# Acidic and lipid metabolites in Eggerthella lenta cultures after 6 h in arginine-supplemented BHI medium

Eggerthella lenta is an anaerobic gut actinobacterium known for metabolising drugs and dietary compounds. It can draw energy from arginine, and the brain heart infusion (BHI) medium was supplemented with extra L-arginine. Whole cultures, cells and medium together, were extracted after 6 h of anaerobic growth and measured by C18 LC-MS in negative mode.

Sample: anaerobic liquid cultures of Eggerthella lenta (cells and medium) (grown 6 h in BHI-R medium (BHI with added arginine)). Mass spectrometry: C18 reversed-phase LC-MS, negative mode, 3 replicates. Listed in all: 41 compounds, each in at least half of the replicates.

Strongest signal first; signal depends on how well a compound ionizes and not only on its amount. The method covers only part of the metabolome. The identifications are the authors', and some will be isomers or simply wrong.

| rank | molecule |
| --- | --- |
| 1 | Hexose |
| 2 | Palmitic acid |
| 3 | Stearic acid |
| 4 | 2-Hydroxyoleic acid |
| 5 | 3-Oxooctadecanoic acid |
| 6 | Phenyllactic acid |
| 7 | Oleic acid |
| 8 | Eicosanedioic acid |
| 9 | 3-Hydroxyheptadecanoic acid |
| 10 | Nonadecanoic acid |
| 11 | Palmitoylethanolamide |
| 12 | Hydroxypropionic acid |
| 13 | Juniperic acid |
| 14 | Myristic acid |
| 15 | 3-Hydroxymyristic acid |
| 16 | Eicosenoic acid |
| 17 | Undecanedioic acid |
| 18 | Hexadecanedioic acid |
| 19 | Tetradecanedioic acid |
| 20 | Lauric acid |
| 21 | Pentadecanoic acid |
| 22 | Indoleacetic acid |
| 23 | Dodecanedioic acid |
| 24 | Margaric acid |
| 25 | 3-Hydroxydecanoic acid |
| 26 | 3-Hydroxyoctanoic acid |
| 27 | Salicylic acid |
| 28 | 12,13-DiHOME |
| 29 | Arachidic acid |
| 30 | Capric acid |
| 31 | 13-HODE |
| 32 | Tridecylic acid |
| 33 | N-Formylmethionine |
| 34 | 2-Hydroxystearic acid |
| 35 | 2-Hydroxypalmitic acid |
| 36 | Levulinic acid |
| 37 | FA 17:1 |
| 38 | Caprylic acid |
| 39 | 14-Pentadecenoic acid |
| 40 | Cinnamoylglycine |
| 41 | Caproic acid |

Early in growth the extract still largely reflects the rich medium. Hexose and long-chain saturated fatty acids such as palmitic and stearic acid rank highest, followed by a range of hydroxy and dicarboxylic fatty acids. Annotations rest on accurate mass and retention time, so the hexose isomer is not resolved.